**Saccharomyces cerevisiae Serine/threonine-protein kinase YPK2/YKR2 (YPK2)**

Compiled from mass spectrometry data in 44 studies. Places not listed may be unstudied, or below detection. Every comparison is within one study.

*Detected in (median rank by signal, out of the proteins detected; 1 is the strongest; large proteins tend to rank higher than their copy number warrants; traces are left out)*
- meiotic cells [no. 1000 of 2600 (1 study)]
- cultured cells [no. 1900 of 3800 (34 studies, middle half 1300 to 2300)]

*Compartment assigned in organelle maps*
- cytosol [yeast cells]

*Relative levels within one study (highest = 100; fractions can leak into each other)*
- fractions of cultured cells: 12,000 g pellet 100, 6,000 g pellet 89, 78,000 g pellet 71, 3,000 g pellet 52, down to cytosol 34

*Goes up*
- tunicamycin (4 h) vs untreated, in rpn4 deletion cells, in wild-type Saccharomyces cerevisiae cells grown in SCD medium: 3.1-fold (n=4)
- 37 °C for 30 min then recovery at 25 °C vs 25 °C, in soluble fraction of Saccharomyces cerevisiae cultures: 9.5-fold (n=3)
- heat stress (39 C) vs unstressed, in formaldehyde cross-linked total lysate (low-speed clarified) of Saccharomyces cerevisiae cells expressing Myc-tagged Tpk3: quantified only in heat stress (n=3)
- 2 h glycerol at 37°C vs glucose, wild type, in Saccharomyces cerevisiae BY4741 cells: 3.9-fold (n=4)
- glucose starvation in SC medium for 20 h vs exponential growth in glucose medium, in haploid Saccharomyces cerevisiae cells grown in SCD medium: 1.7-fold (n=4)
- 37 °C vs 23 °C in wild type, in mitochondria isolated from Saccharomyces cerevisiae YPH499 cells: 3.1-fold (n=4)

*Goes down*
- nitrogen limitation (C/N 30) vs carbon limitation, in Saccharomyces cerevisiae chemostat cultures at dilution rate 0.2 per hour: 1.5-fold (n=2)
- nitrogen limitation (C/N 50) vs carbon limitation, in Saccharomyces cerevisiae chemostat cultures at dilution rate 0.2 per hour: 1.7-fold (n=2)
- Zeocin vs untreated, in wild-type cells, in whole-cell extract of alpha-factor G1-arrested Saccharomyces cerevisiae cells: 1.3-fold (n=3)
- UPF3 deletion vs wild type, in Saccharomyces cerevisiae cells: 1.7-fold (n=4)

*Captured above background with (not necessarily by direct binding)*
- eGFP-Atg8 pull-down vs untagged control, in anti-GFP pull-downs from rapamycin-treated Saccharomyces cerevisiae cells: 2-fold (n=4)

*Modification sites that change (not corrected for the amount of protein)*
- S669 phosphorylation (P18961): rapamycin for 1 h vs untreated, in npr1 deletion cells, in Saccharomyces cerevisiae cells grown in synthetic dextrose complete medium: 1.7-fold higher (n=3)
- S669 phosphorylation (P18961): starvation vs exponential growth, in Saccharomyces cerevisiae BY4741 cells: 4.1-fold higher (n=2)
- S70 phosphorylation (P18961): starvation vs exponential growth, in Saccharomyces cerevisiae BY4741 cells: 4.3-fold higher (n=2)
- S81 phosphorylation (P18961): starvation vs exponential growth, in Saccharomyces cerevisiae BY4741 cells: 6.8-fold higher (n=2)
- T501 phosphorylation (P18961): starvation vs exponential growth, in Saccharomyces cerevisiae BY4741 cells: 2.7-fold higher (n=2)
- T63 phosphorylation (P18961): PKA inhibitor vs untreated, in exponential growth, in Saccharomyces cerevisiae cells grown in SD medium: 2.7-fold higher (n=3)
- T63 phosphorylation (P18961): 8 days of starvation vs exponential growth, both untreated, in Saccharomyces cerevisiae cells grown in SD medium: 8.8-fold higher (n=3)
- T63 phosphorylation (P18961): starvation vs exponential growth, in Saccharomyces cerevisiae BY4741 cells: 5.1-fold higher (n=2)
- T66 phosphorylation (P18961): PKA inhibitor vs untreated, in exponential growth, in Saccharomyces cerevisiae cells grown in SD medium: 2.5-fold higher (n=3)
- T66 phosphorylation (P18961): 8 days of starvation vs exponential growth, both untreated, in Saccharomyces cerevisiae cells grown in SD medium: 2.4-fold higher (n=3)
- T66 phosphorylation (P18961): starvation vs exponential growth, in Saccharomyces cerevisiae BY4741 cells: 2.6-fold higher (n=2)